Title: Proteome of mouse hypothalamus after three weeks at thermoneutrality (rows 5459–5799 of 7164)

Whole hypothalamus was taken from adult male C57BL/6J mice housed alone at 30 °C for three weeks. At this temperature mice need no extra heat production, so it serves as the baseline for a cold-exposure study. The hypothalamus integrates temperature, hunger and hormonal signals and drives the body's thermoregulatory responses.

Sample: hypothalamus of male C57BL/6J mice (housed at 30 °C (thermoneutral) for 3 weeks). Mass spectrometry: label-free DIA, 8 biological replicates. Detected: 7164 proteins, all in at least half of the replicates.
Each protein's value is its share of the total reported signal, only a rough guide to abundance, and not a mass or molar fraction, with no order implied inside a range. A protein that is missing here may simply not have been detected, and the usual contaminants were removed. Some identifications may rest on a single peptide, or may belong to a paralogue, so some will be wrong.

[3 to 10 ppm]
{"symbol": "Aaas", "protein name": "Aladin"}
{"symbol": "Aasdhppt", "protein name": "L-aminoadipate-semialdehyde dehydrogenase-phosphopantetheinyl transferase"}
{"symbol": "Abhd17a", "protein name": "Alpha/beta hydrolase domain-containing protein 17A"}
{"symbol": "Abhd17c", "protein name": "Alpha/beta hydrolase domain-containing protein 17C"}
{"symbol": "Acsl5", "protein name": "Long-chain-fatty-acid--CoA ligase 5"}
{"symbol": "Adgre5", "protein name": "Adhesion G protein-coupled receptor E5"}
{"symbol": "Adra1b", "protein name": "Alpha-1B adrenergic receptor"}
{"symbol": "Alg12", "protein name": "Dol-P-Man:Man(7)GlcNAc(2)-PP-Dol alpha-1,6-mannosyltransferase"}
{"symbol": "Alg9", "protein name": "Alpha-1,2-mannosyltransferase ALG9"}
{"symbol": "Amigo2", "protein name": "Amphoterin-induced protein 2"}
{"symbol": "Ankle2", "protein name": "Ankyrin repeat and LEM domain-containing protein 2"}
{"symbol": "Ankrd28", "protein name": "Serine/threonine-protein phosphatase 6 regulatory ankyrin repeat subunit A"}
{"symbol": "Aqr", "protein name": "RNA helicase aquarius"}
{"symbol": "Arb2a", "protein name": "Cotranscriptional regulator ARB2A"}
{"symbol": "Arhgap24", "protein name": "Rho GTPase-activating protein 24"}
{"symbol": "Arhgef18", "protein name": "Rho guanine nucleotide exchange factor 18"}
{"symbol": "Armh3", "protein name": "Armadillo-like helical domain-containing protein 3"}
{"symbol": "Arpp21", "protein name": "cAMP-regulated phosphoprotein 21"}
{"symbol": "Arsg", "protein name": "Arylsulfatase G"}
{"symbol": "Ascc2", "protein name": "Activating signal cointegrator 1 complex subunit 2"}
{"symbol": "Ash2l", "protein name": "Set1/Ash2 histone methyltransferase complex subunit ASH2"}
{"symbol": "Atg13", "protein name": "Autophagy-related protein 13"}
{"symbol": "Aurkaip1", "protein name": "Small ribosomal subunit protein mS38"}
{"symbol": "B2m", "protein name": "Beta-2-microglobulin"}
{"symbol": "Bace1", "protein name": "Beta-secretase 1"}
{"symbol": "Bak1", "protein name": "Bcl-2 homologous antagonist/killer"}
{"symbol": "Bbs5", "protein name": "BBSome complex member BBS5"}
{"symbol": "Brd4", "protein name": "Bromodomain-containing protein 4"}
{"symbol": "Brinp2", "protein name": "BMP/retinoic acid-inducible neural-specific protein 2"}
{"symbol": "Ca10", "protein name": "Carbonic anhydrase-related protein 10"}
{"symbol": "Ca8", "protein name": "Carbonic anhydrase-related protein"}
{"symbol": "Cables1", "protein name": "CDK5 and ABL1 enzyme substrate 1"}
{"symbol": "Cand2", "protein name": "Cullin-associated NEDD8-dissociated protein 2"}
{"symbol": "Cc2d1b", "protein name": "Coiled-coil and C2 domain-containing protein 1B"}
{"symbol": "Ccdc32", "protein name": "Coiled-coil domain-containing protein 32"}
{"symbol": "Ccnk", "protein name": "Cyclin-K"}
{"symbol": "Cd55", "protein name": "Complement decay-accelerating factor, GPI-anchored"}
{"symbol": "Cdk13", "protein name": "Cyclin-dependent kinase 13"}
{"symbol": "Cep41", "protein name": "Centrosomal protein of 41 kDa"}
{"symbol": "Cggbp1", "protein name": "CGG triplet repeat-binding protein 1"}
{"symbol": "Chka", "protein name": "Choline kinase alpha"}
{"symbol": "Chodl", "protein name": "Chondrolectin"}
{"symbol": "Chrm3", "protein name": "Muscarinic acetylcholine receptor M3"}
{"symbol": "Cldn5", "protein name": "Claudin-5"}
{"symbol": "Clptm1l", "protein name": "Lipid scramblase CLPTM1L"}
{"symbol": "Coa5", "protein name": "Cytochrome c oxidase assembly factor 5"}
{"symbol": "Cog2", "protein name": "Conserved oligomeric Golgi complex subunit 2"}
{"symbol": "Coil", "protein name": "Coilin"}
{"symbol": "Col4a1", "protein name": "Collagen alpha-1(IV) chain"}
{"symbol": "Cox15", "protein name": "Heme A synthase COX15"}
{"symbol": "Creld2", "protein name": "Protein disulfide isomerase Creld2"}
{"symbol": "Crhbp", "protein name": "Corticotropin-releasing factor-binding protein"}
{"symbol": "Crlf3", "protein name": "Cytokine receptor-like factor 3"}
{"symbol": "Csnk1g3", "protein name": "Casein kinase I isoform gamma-3"}
{"symbol": "Ctdp1", "protein name": "RNA polymerase II subunit A C-terminal domain phosphatase"}
{"symbol": "Ctnna3", "protein name": "Catenin alpha-3"}
{"symbol": "Cyp20a1", "protein name": "Cytochrome P450 20A1"}
{"symbol": "Cyp2s1", "protein name": "Cytochrome P450 2S1"}
{"symbol": "Daglb", "protein name": "Diacylglycerol lipase-beta"}
{"symbol": "Dbndd2", "protein name": "Dysbindin domain-containing protein 2"}
{"symbol": "Dcaf5", "protein name": "DDB1- and CUL4-associated factor 5"}
{"symbol": "Dcun1d4", "protein name": "DCN1-like protein 4"}
{"symbol": "Dennd5a", "protein name": "DENN domain-containing protein 5A"}
{"symbol": "Dgkd", "protein name": "Diacylglycerol kinase delta"}
{"symbol": "Dhcr24", "protein name": "Delta(24)-sterol reductase"}
{"symbol": "Dhx29", "protein name": "ATP-dependent RNA helicase DHX29"}
{"symbol": "Dhx36", "protein name": "ATP-dependent DNA/RNA helicase DHX36"}
{"symbol": "Dnajc2", "protein name": "DnaJ homolog subfamily C member 2"}
{"symbol": "Dnajc24", "protein name": "DnaJ homolog subfamily C member 24"}
{"symbol": "Dnajc27", "protein name": "DnaJ homolog subfamily C member 27"}
{"symbol": "Dop1a", "protein name": "Protein DOP1A"}
{"symbol": "Dph1", "protein name": "2-(3-amino-3-carboxypropyl)histidine synthase subunit 1"}
{"symbol": "Dph2", "protein name": "2-(3-amino-3-carboxypropyl)histidine synthase subunit 2"}
{"symbol": "Dusp22", "protein name": "Dual specificity protein phosphatase 22"}
{"symbol": "Dvl1/Dvl3", "protein name": "Segment polarity protein dishevelled homolog DVL-1"}
{"symbol": "Dync2i2", "protein name": "Cytoplasmic dynein 2 intermediate chain 2"}
{"symbol": "Dynlt3", "protein name": "Dynein light chain Tctex-type 3"}
{"symbol": "Dzip3", "protein name": "E3 ubiquitin-protein ligase DZIP3"}
{"symbol": "Ebna1bp2", "protein name": "Probable rRNA-processing protein EBP2"}
{"symbol": "Ednrb", "protein name": "Endothelin receptor type B"}
{"symbol": "Eef1akmt2", "protein name": "EEF1A lysine methyltransferase 2"}
{"symbol": "Elfn1", "protein name": "Protein ELFN1"}
{"symbol": "Elof1", "protein name": "Transcription elongation factor 1 homolog"}
{"symbol": "Exosc8", "protein name": "Exosome complex component RRP43"}
{"symbol": "Faim", "protein name": "Fas apoptotic inhibitory molecule 1"}
{"symbol": "Fbxo42", "protein name": "F-box only protein 42"}
{"symbol": "Fgfr1op2", "protein name": "FGFR1 oncogene partner 2 homolog"}
{"symbol": "Flywch1", "protein name": "FLYWCH-type zinc finger-containing protein 1"}
{"symbol": "Fmo5", "protein name": "Flavin-containing monooxygenase 5"}
{"symbol": "Foxred1", "protein name": "FAD-dependent oxidoreductase domain-containing protein 1"}
{"symbol": "Frs2", "protein name": "Fibroblast growth factor receptor substrate 2"}
{"symbol": "Fundc1", "protein name": "FUN14 domain-containing protein 1"}
{"symbol": "Fxyd7", "protein name": "FXYD domain-containing ion transport regulator 7"}
{"symbol": "Gabra4", "protein name": "Gamma-aminobutyric acid receptor subunit alpha-4"}
{"symbol": "Gale", "protein name": "UDP-glucose 4-epimerase"}
{"symbol": "Galnt1", "protein name": "Polypeptide N-acetylgalactosaminyltransferase 1"}
{"symbol": "Galnt17", "protein name": "Polypeptide N-acetylgalactosaminyltransferase 17"}
{"symbol": "Gan", "protein name": "Gigaxonin"}
{"symbol": "Gjc2", "protein name": "Gap junction gamma-2 protein"}
{"symbol": "Glra1", "protein name": "Glycine receptor subunit alpha-1"}
{"symbol": "Glra2", "protein name": "Glycine receptor subunit alpha-2"}
{"symbol": "Glrx2", "protein name": "Glutaredoxin-2, mitochondrial"}
{"symbol": "Golga4", "protein name": "Golgin subfamily A member 4"}
{"symbol": "Gpkow", "protein name": "G-patch domain and KOW motifs-containing protein"}
{"symbol": "Gramd1b", "protein name": "Protein Aster-B"}
{"symbol": "Grik2", "protein name": "Glutamate receptor ionotropic, kainate 2"}
{"symbol": "Gtf2b", "protein name": "Transcription initiation factor IIB"}
{"symbol": "Gtf3c5", "protein name": "General transcription factor 3C polypeptide 5"}
{"symbol": "Gtpbp4", "protein name": "GTP-binding protein 4"}
{"symbol": "Gtpbp8", "protein name": "GTP-binding protein 8"}
{"symbol": "Hapln3", "protein name": "Hyaluronan and proteoglycan link protein 3"}
{"symbol": "Hcls1", "protein name": "Hematopoietic lineage cell-specific protein"}
{"symbol": "Hebp2", "protein name": "Heme-binding protein 2"}
{"symbol": "Hexim1", "protein name": "Protein HEXIM1"}
{"symbol": "Ift140", "protein name": "Intraflagellar transport protein 140 homolog"}
{"symbol": "Ift88", "protein name": "Intraflagellar transport protein 88 homolog"}
{"symbol": "Igf2r", "protein name": "Cation-independent mannose-6-phosphate receptor"}
{"symbol": "Ighg/Ighg2a", "protein name": "Ig gamma-2A chain C region, A allele"}
{"symbol": "Il33", "protein name": "Interleukin-33"}
{"symbol": "Inhca", "protein name": "Inhibitor of carbonic anhydrase"}
{"symbol": "Inpp5e", "protein name": "Phosphatidylinositol polyphosphate 5-phosphatase type IV"}
{"symbol": "Iqgap2/Iqgap1", "protein name": "Ras GTPase-activating-like protein IQGAP2"}
{"symbol": "Itgb2", "protein name": "Integrin beta-2"}
{"symbol": "Itgb5", "protein name": "Integrin beta-5"}
{"symbol": "Itih4", "protein name": "Inter alpha-trypsin inhibitor, heavy chain 4"}
{"symbol": "Jcad", "protein name": "Junctional cadherin 5-associated protein"}
{"symbol": "Kcnip1", "protein name": "A-type potassium channel modulatory protein KCNIP1"}
{"symbol": "Kcnj11", "protein name": "ATP-sensitive inward rectifier potassium channel 11"}
{"symbol": "Khnyn", "protein name": "Protein KHNYN"}
{"symbol": "Krt18", "protein name": "Keratin, type I cytoskeletal 18"}
{"symbol": "Lama5", "protein name": "Laminin subunit alpha-5"}
{"symbol": "Larp4", "protein name": "La-related protein 4"}
{"symbol": "Larp7", "protein name": "La-related protein 7"}
{"symbol": "Lemd2", "protein name": "LEM domain-containing protein 2"}
{"symbol": "Lgals3bp", "protein name": "Galectin-3-binding protein"}
{"symbol": "Lgals8", "protein name": "Galectin-8"}
{"symbol": "Lgi4", "protein name": "Leucine-rich repeat LGI family member 4"}
{"symbol": "Lmbrd1", "protein name": "Lysosomal cobalamin transport escort protein LMBD1"}
{"symbol": "Lmf2", "protein name": "Lipase maturation factor 2"}
{"symbol": "Lmtk2", "protein name": "Serine/threonine-protein kinase LMTK2"}
{"symbol": "Lpcat2", "protein name": "Lysophosphatidylcholine acyltransferase 2"}
{"symbol": "Lpin2", "protein name": "Phosphatidate phosphatase LPIN2"}
{"symbol": "Lrba", "protein name": "Lipopolysaccharide-responsive and beige-like anchor protein"}
{"symbol": "Lrp1b", "protein name": "Low-density lipoprotein receptor-related protein 1B"}
{"symbol": "Lrrfip1", "protein name": "Leucine-rich repeat flightless-interacting protein 1"}
{"symbol": "Magt1", "protein name": "Dolichyl-diphosphooligosaccharide--protein glycosyltransferase subunit MAGT1"}
{"symbol": "Man1b1", "protein name": "Endoplasmic reticulum mannosyl-oligosaccharide 1,2-alpha-mannosidase"}
{"symbol": "Manba", "protein name": "Beta-mannosidase"}
{"symbol": "Mapda", "protein name": "N6-Methyl-AMP deaminase"}
{"symbol": "Mast3/Mast1", "protein name": "Microtubule-associated serine/threonine-protein kinase 3"}
{"symbol": "Mbd3", "protein name": "Methyl-CpG-binding domain protein 3"}
{"symbol": "Mcmbp", "protein name": "Mini-chromosome maintenance complex-binding protein"}
{"symbol": "Mea1", "protein name": "Male-enhanced antigen 1"}
{"symbol": "Med4", "protein name": "Mediator of RNA polymerase II transcription subunit 4"}
{"symbol": "Megf10", "protein name": "Multiple epidermal growth factor-like domains protein 10"}
{"symbol": "Mepce", "protein name": "7SK snRNA methylphosphate capping enzyme"}
{"symbol": "Mettl13", "protein name": "eEF1A lysine and N-terminal methyltransferase"}
{"symbol": "Mettl16", "protein name": "RNA N(6)-adenosine-methyltransferase METTL16"}
{"symbol": "Mettl3", "protein name": "N(6)-adenosine-methyltransferase catalytic subunit METTL3"}
{"symbol": "Mfap1a/Mfap1b", "protein name": "Microfibrillar-associated protein 1A"}
{"symbol": "Mfsd4a", "protein name": "Major facilitator superfamily domain-containing protein 4A"}
{"symbol": "Mgrn1", "protein name": "E3 ubiquitin-protein ligase MGRN1"}
{"symbol": "Mpped2", "protein name": "Metallophosphoesterase MPPED2"}
{"symbol": "Mpv17l", "protein name": "Mpv17-like protein"}
{"symbol": "Mrpl30", "protein name": "Large ribosomal subunit protein uL30m"}
{"symbol": "Mrps18a", "protein name": "Large ribosomal subunit protein mL66"}
{"symbol": "Mrps2", "protein name": "Small ribosomal subunit protein uS2m"}
{"symbol": "Mtif3", "protein name": "Translation initiation factor IF-3, mitochondrial"}
{"symbol": "Mtmr10", "protein name": "Myotubularin-related protein 10"}
{"symbol": "Mtmr12", "protein name": "Myotubularin-related protein 12"}
{"symbol": "Mtmr3", "protein name": "Phosphatidylinositol-3,5-bisphosphate 3-phosphatase MTMR3"}
{"symbol": "Myof", "protein name": "Myoferlin"}
{"symbol": "Naa38", "protein name": "N-alpha-acetyltransferase 38, NatC auxiliary subunit"}
{"symbol": "Nanp", "protein name": "N-acylneuraminate-9-phosphatase"}
{"symbol": "Napepld", "protein name": "N-acyl-phosphatidylethanolamine-hydrolyzing phospholipase D"}
{"symbol": "Nasp", "protein name": "Nuclear autoantigenic sperm protein"}
{"symbol": "Ndufaf6", "protein name": "NADH dehydrogenase (ubiquinone) complex I, assembly factor 6"}
{"symbol": "Nelfb", "protein name": "Negative elongation factor B"}
{"symbol": "Nes", "protein name": "Nestin"}
{"symbol": "Nfyc", "protein name": "Nuclear transcription factor Y subunit gamma"}
{"symbol": "Nhsl1", "protein name": "NHS-like protein 1"}
{"symbol": "Nhsl2", "protein name": "NHS-like protein 2"}
{"symbol": "Niban1", "protein name": "Protein Niban 1"}
{"symbol": "Nop16", "protein name": "Nucleolar protein 16"}
{"symbol": "Nop2", "protein name": "28S rRNA (cytosine-C(5))-methyltransferase"}
{"symbol": "Nos1ap", "protein name": "Carboxyl-terminal PDZ ligand of neuronal nitric oxide synthase protein"}
{"symbol": "Nprl3", "protein name": "GATOR1 complex protein NPRL3"}
{"symbol": "Nps", "protein name": "Neuropeptide S"}
{"symbol": "Nrbf2", "protein name": "Nuclear receptor-binding factor 2"}
{"symbol": "Ntng2", "protein name": "Netrin-G2"}
{"symbol": "Nudt17", "protein name": "m7GpppN-mRNA hydrolase NUDT17"}
{"symbol": "Nwd2", "protein name": "NACHT and WD repeat domain-containing protein 2"}
{"symbol": "Optn", "protein name": "Optineurin"}
{"symbol": "Otulin", "protein name": "Ubiquitin thioesterase otulin"}
{"symbol": "P01756", "protein name": "Ig heavy chain V region MOPC 104E"}
{"symbol": "P0C913", "protein name": "Overexpressed in colon carcinoma 1 protein homolog"}
{"symbol": "P4ha1", "protein name": "Prolyl 4-hydroxylase subunit alpha-1"}
{"symbol": "Pald1", "protein name": "Paladin"}
{"symbol": "Palld", "protein name": "Palladin"}
{"symbol": "Pank2", "protein name": "Pantothenate kinase 2, mitochondrial"}
{"symbol": "Pdcd2", "protein name": "Programmed cell death protein 2"}
{"symbol": "Pdcl", "protein name": "Phosducin-like protein"}
{"symbol": "Pde4dip", "protein name": "Myomegalin"}
{"symbol": "Pde8a", "protein name": "High affinity cAMP-specific and IBMX-insensitive 3',5'-cyclic phosphodiesterase 8A"}
{"symbol": "Pde8b", "protein name": "High affinity cAMP-specific and IBMX-insensitive 3',5'-cyclic phosphodiesterase 8B"}
{"symbol": "Pex16", "protein name": "Peroxisomal membrane protein PEX16"}
{"symbol": "Pex39", "protein name": "Peroxisomal biogenesis factor 39"}
{"symbol": "Phf14", "protein name": "PHD finger protein 14"}
{"symbol": "Phkg2", "protein name": "Phosphorylase b kinase gamma catalytic chain, liver/testis isoform"}
{"symbol": "Phlpp1", "protein name": "PH domain leucine-rich repeat-containing protein phosphatase 1"}
{"symbol": "Pja2", "protein name": "E3 ubiquitin-protein ligase Praja-2"}
{"symbol": "Pla2g6", "protein name": "85/88 kDa calcium-independent phospholipase A2"}
{"symbol": "Plg", "protein name": "Plasminogen"}
{"symbol": "Plpp6", "protein name": "Polyisoprenoid diphosphate/phosphate phosphohydrolase PLPP6"}
{"symbol": "Plrg1", "protein name": "Pleiotropic regulator 1"}
{"symbol": "Plxdc1", "protein name": "Plexin domain-containing protein 1"}
{"symbol": "Poglut3", "protein name": "Protein O-glucosyltransferase 3"}
{"symbol": "Polr2j", "protein name": "DNA-directed RNA polymerase II subunit RPB11"}
{"symbol": "Polr2m", "protein name": "DNA-directed RNA polymerase II subunit GRINL1A"}
{"symbol": "Pomp", "protein name": "Proteasome maturation protein"}
{"symbol": "Prelid3a", "protein name": "PRELI domain containing protein 3A"}
{"symbol": "Prkag2", "protein name": "5'-AMP-activated protein kinase subunit gamma-2"}
{"symbol": "Prkg2", "protein name": "cGMP-dependent protein kinase 2"}
{"symbol": "Prpf40b/Prpf40a", "protein name": "Pre-mRNA-processing factor 40 homolog B"}
{"symbol": "Ptgfrn", "protein name": "Prostaglandin F2 receptor negative regulator"}
{"symbol": "Ptpn13", "protein name": "Tyrosine-protein phosphatase non-receptor type 13"}
{"symbol": "Ptpn4", "protein name": "Tyrosine-protein phosphatase non-receptor type 4"}
{"symbol": "Ptprm", "protein name": "Receptor-type tyrosine-protein phosphatase mu"}
{"symbol": "Ptprr", "protein name": "Receptor-type tyrosine-protein phosphatase R"}
{"symbol": "Pxk", "protein name": "PX domain-containing protein kinase-like protein"}
{"symbol": "Pxn", "protein name": "Paxillin"}
{"symbol": "Pyurf", "protein name": "Protein preY, mitochondrial"}
{"symbol": "Q9D937", "protein name": "Uncharacterized protein C11orf98 homolog"}
{"symbol": "Qrich1", "protein name": "Transcriptional regulator QRICH1"}
{"symbol": "R3hdm2", "protein name": "R3H domain-containing protein 2"}
{"symbol": "Rab26", "protein name": "Ras-related protein Rab-26"}
{"symbol": "Rab36", "protein name": "Ras-related protein Rab-36"}
{"symbol": "Rabl2", "protein name": "Rab-like protein 2A"}
{"symbol": "Rabl3", "protein name": "Rab-like protein 3"}
{"symbol": "Ranbp10", "protein name": "Ran-binding protein 10"}
{"symbol": "Rasa2", "protein name": "Ras GTPase-activating protein 2"}
{"symbol": "Rasip1", "protein name": "Ras-interacting protein 1"}
{"symbol": "Rassf5", "protein name": "Ras association domain-containing protein 5"}
{"symbol": "Rc3h1", "protein name": "Roquin-1"}
{"symbol": "Retreg3", "protein name": "Reticulophagy regulator 3"}
{"symbol": "Rint1", "protein name": "RAD50-interacting protein 1"}
{"symbol": "Riox1", "protein name": "Ribosomal oxygenase 1"}
{"symbol": "Rnf220", "protein name": "E3 ubiquitin-protein ligase Rnf220"}
{"symbol": "Rpa2", "protein name": "Replication protein A 32 kDa subunit"}
{"symbol": "Rpap3", "protein name": "RNA polymerase II-associated protein 3"}
{"symbol": "Rpp30", "protein name": "Ribonuclease P protein subunit p30"}
{"symbol": "Rraga", "protein name": "Ras-related GTP-binding protein A"}
{"symbol": "Rrp12", "protein name": "RRP12-like protein"}
{"symbol": "Rsl1d1", "protein name": "Ribosomal L1 domain-containing protein 1"}
{"symbol": "Rsph9", "protein name": "Radial spoke head protein 9 homolog"}
{"symbol": "Rtf1", "protein name": "RNA polymerase-associated protein RTF1 homolog"}
{"symbol": "S100a4", "protein name": "Protein S100-A4"}
{"symbol": "Sdf2l1", "protein name": "Stromal cell-derived factor 2-like protein 1"}
{"symbol": "Selenoh", "protein name": "Selenoprotein H"}
{"symbol": "Selenos", "protein name": "Selenoprotein S"}
{"symbol": "Selenot", "protein name": "Thioredoxin reductase-like selenoprotein T"}
{"symbol": "Sergef", "protein name": "Secretion-regulating guanine nucleotide exchange factor"}
{"symbol": "Serpina3n", "protein name": "Serine protease inhibitor A3N"}
{"symbol": "Serpinf1", "protein name": "Pigment epithelium-derived factor"}
{"symbol": "Serpinf2", "protein name": "Alpha-2-antiplasmin"}
{"symbol": "Sesn3", "protein name": "Sestrin-3"}
{"symbol": "Sf3b4", "protein name": "Splicing factor 3B subunit 4"}
{"symbol": "Sh2d3c", "protein name": "SH2 domain-containing protein 3C"}
{"symbol": "Sh3pxd2b/Sh3pxd2a", "protein name": "SH3 and PX domain-containing protein 2B"}
{"symbol": "Sidt1", "protein name": "SID1 transmembrane family member 1"}
{"symbol": "Sil1", "protein name": "Nucleotide exchange factor SIL1"}
{"symbol": "Slc15a2", "protein name": "Solute carrier family 15 member 2"}
{"symbol": "Slc15a4", "protein name": "Solute carrier family 15 member 4"}
{"symbol": "Slc22a4", "protein name": "Solute carrier family 22 member 4"}
{"symbol": "Slc25a42", "protein name": "Mitochondrial coenzyme A transporter SLC25A42"}
{"symbol": "Slc25a44", "protein name": "Solute carrier family 25 member 44"}
{"symbol": "Slc29a2", "protein name": "Equilibrative nucleoside transporter 2"}
{"symbol": "Slc35e1", "protein name": "Solute carrier family 35 member E1"}
{"symbol": "Slc39a14", "protein name": "Metal cation symporter ZIP14"}
{"symbol": "Slc5a6", "protein name": "Sodium-dependent multivitamin transporter"}
{"symbol": "Slc5a7", "protein name": "High affinity choline transporter 1"}
{"symbol": "Slc6a13", "protein name": "Sodium- and chloride-dependent GABA transporter 2"}
{"symbol": "Slitrk1", "protein name": "SLIT and NTRK-like protein 1"}
{"symbol": "Smim12", "protein name": "Small integral membrane protein 12"}
{"symbol": "Smpd4", "protein name": "Sphingomyelin phosphodiesterase 4"}
{"symbol": "Snn", "protein name": "Stannin"}
{"symbol": "Snx13", "protein name": "Sorting nexin-13"}
{"symbol": "Sod3", "protein name": "Extracellular superoxide dismutase [Cu-Zn]"}
{"symbol": "Sorcs1", "protein name": "VPS10 domain-containing receptor SorCS1"}
{"symbol": "Sra1", "protein name": "Steroid receptor RNA activator 1"}
{"symbol": "Srrm1", "protein name": "Serine/arginine repetitive matrix protein 1"}
{"symbol": "St8sia1", "protein name": "Alpha-N-acetylneuraminide alpha-2,8-sialyltransferase"}
{"symbol": "Stac2", "protein name": "SH3 and cysteine-rich domain-containing protein 2"}
{"symbol": "Stard7", "protein name": "StAR-related lipid transfer protein 7, mitochondrial"}
{"symbol": "Stau2", "protein name": "Double-stranded RNA-binding protein Staufen homolog 2"}
{"symbol": "Stim2", "protein name": "Stromal interaction molecule 2"}
{"symbol": "Stk3/Stk4", "protein name": "Serine/threonine-protein kinase 3"}
{"symbol": "Stk4", "protein name": "Serine/threonine-protein kinase 4"}
{"symbol": "Sugp1", "protein name": "SURP and G-patch domain-containing protein 1"}
{"symbol": "Sumf2", "protein name": "Inactive C-alpha-formylglycine-generating enzyme 2"}
{"symbol": "Sun2", "protein name": "SUN domain-containing protein 2"}
{"symbol": "Syne2/Syne1", "protein name": "Nesprin-2"}
{"symbol": "Tanc1", "protein name": "Protein TANC1"}
{"symbol": "Tbc1d23", "protein name": "TBC1 domain family member 23"}
{"symbol": "Tceal1", "protein name": "Transcription elongation factor A protein-like 1"}
{"symbol": "Tenm1", "protein name": "Teneurin-1"}
{"symbol": "Thoc1", "protein name": "THO complex subunit 1"}
{"symbol": "Thoc5", "protein name": "THO complex subunit 5 homolog"}
{"symbol": "Tmbim1", "protein name": "Protein lifeguard 3"}
{"symbol": "Tmem132a", "protein name": "Transmembrane protein 132A"}
{"symbol": "Tmem177", "protein name": "Transmembrane protein 177"}
{"symbol": "Tmsb10", "protein name": "Thymosin beta-10"}
{"symbol": "Tnfaip8", "protein name": "Tumor necrosis factor alpha-induced protein 8"}
{"symbol": "Tnip1", "protein name": "TNFAIP3-interacting protein 1"}
{"symbol": "Tnrc6b", "protein name": "Trinucleotide repeat-containing gene 6B protein"}
{"symbol": "Tom1l1", "protein name": "TOM1-like protein 1"}
{"symbol": "Tor1a", "protein name": "Torsin-1A"}
{"symbol": "Tpgs1", "protein name": "Tubulin polyglutamylase complex subunit 1"}
{"symbol": "Trmt5", "protein name": "tRNA (guanine(37)-N(1))-methyltransferase"}
{"symbol": "Tsen34", "protein name": "tRNA-splicing endonuclease subunit Sen34"}
{"symbol": "Ttbk2/Ttbk1", "protein name": "Tau-tubulin kinase 2"}
{"symbol": "Ttc5", "protein name": "Tetratricopeptide repeat protein 5"}
{"symbol": "Txnl4a", "protein name": "Thioredoxin-like protein 4A"}
{"symbol": "Txnrd3", "protein name": "Thioredoxin reductase 3"}
{"symbol": "Ube3b", "protein name": "Ubiquitin-protein ligase E3B"}
{"symbol": "Ugcg", "protein name": "Ceramide glucosyltransferase"}
{"symbol": "Unc119", "protein name": "Protein unc-119 homolog A"}
{"symbol": "Uqcc3", "protein name": "Ubiquinol-cytochrome-c reductase complex assembly factor 3"}
{"symbol": "Usp22", "protein name": "Ubiquitin carboxyl-terminal hydrolase 22"}
{"symbol": "Usp29", "protein name": "Ubiquitin carboxyl-terminal hydrolase 29"}
{"symbol": "Vezt", "protein name": "Vezatin"}
{"symbol": "Wdr24", "protein name": "GATOR2 complex protein WDR24"}
{"symbol": "Xpr1", "protein name": "Solute carrier family 53 member 1"}
{"symbol": "Xrcc5", "protein name": "X-ray repair cross-complementing protein 5"}
{"symbol": "Ydjc", "protein name": "Carbohydrate deacetylase"}
{"symbol": "Ythdf3/Ythdf2", "protein name": "YTH domain-containing family protein 3"}
{"symbol": "Zbtb7a", "protein name": "Zinc finger and BTB domain-containing protein 7A"}
{"symbol": "Zc3h13", "protein name": "Zinc finger CCCH domain-containing protein 13"}
{"symbol": "Zc3h14", "protein name": "Zinc finger CCCH domain-containing protein 14"}
{"symbol": "Zfyve27", "protein name": "Protrudin"}
{"symbol": "Zswim8", "protein name": "Zinc finger SWIM domain-containing protein 8"}